**KCNA3 (Potassium voltage-gated channel subfamily A member 3), Homo sapiens [P22001]**

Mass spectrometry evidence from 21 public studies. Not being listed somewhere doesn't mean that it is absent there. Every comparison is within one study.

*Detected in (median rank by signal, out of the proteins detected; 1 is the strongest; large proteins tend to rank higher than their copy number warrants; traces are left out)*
• substantia nigra | no. 1200 of 5200 (1 study)
• cerebral cortex | no. 1800 of 6100 (2 studies, 1300 to 2300)
• CD8+ CAR-T cells | no. 3100 of 6400 (1 study)
• blood platelets | no. 2700 of 4100 (1 study)
• COR-L24 cells | no. 4000 of 8500 (1 study)
• CD4+ T cells | no. 3900 of 7700 (1 study)
• induced neurons | no. 4600 of 7600 (1 study)
• prefrontal cortex | no. 5000 of 8500 (1 study)

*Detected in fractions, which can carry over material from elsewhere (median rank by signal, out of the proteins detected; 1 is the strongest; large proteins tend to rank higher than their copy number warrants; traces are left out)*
• plasma cells, cell surface | no. 200 of 3500 (1 study)
• myeloma plasma cells, cell surface | no. 410 of 2000 (1 study)
• L363 cells, cell surface | no. 520 of 3000 (1 study)
• AMO-1 cells, cell surface | no. 500 of 2600 (3 studies, 300 to 530)

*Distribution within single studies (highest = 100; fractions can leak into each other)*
• BT-20 cells 100, HCC1419 cells 86, CAL-51 cells 79, HCC1143 cells 72, down to MDA-MB-157 cells 57
• MHH-CALL-3 cells 100, TALL-104 cells 78, COG-LL-319h cells 65, COG-LL-402h cells 61, down to ALL-PO cells 7

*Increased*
• Ngn2-induced neurons (18 days) vs hiPSCs, in human hiPSC-derived Ngn2-induced neurons vs human hiPSCs: 6.4-fold (n=2)
• day 7 of neuronal induction vs undifferentiated iPSCs, in human iPSC-derived cells carrying doxycycline-inducible NGN2, cultured feeder-free: quantified only in Day 7 neurons (n=3)
• day 14 of neuronal induction vs undifferentiated iPSCs, in human iPSC-derived cells carrying doxycycline-inducible NGN2, cultured feeder-free: quantified only in Day 14 neurons (n=3)
• DOT1L inhibitor plus EZH2 inhibitor vs DMSO, in human OCI-Ly18 diffuse large B cell lymphoma cells: 4-fold (n=4)

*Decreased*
• TGS1 knockdown vs control shRNA, in human acute myeloid leukaemia cells: 1.9-fold (n=3)
• chronic vs acute stimulation at day 8, in in vitro stimulated primary human T cells: 7.4-fold (n=3)

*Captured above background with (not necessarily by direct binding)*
• Kv1.3-TurboID fusion pull-down vs non-TurboID control pull-down, in streptavidin pull-downs of biotinylated proteins from human Jurkat T cells: quantified only in Kv1.3-TurboID (n=3)

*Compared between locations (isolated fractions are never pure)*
• membrane/organelle fraction vs cytosol, resting cells, in Homo sapiens CD4+ T cells: 4.1-fold higher (n=3)
• isolated cerebral vessels vs bulk cortical tissue, in cortical brain tissue of healthy adult humans: quantified only in Bulk tissue (n=4)
• RS4;11 B-ALL cells vs EBV B lymphoblastoid cells, in Homo sapiens cell surface: quantified only in RS4;11 (n=3)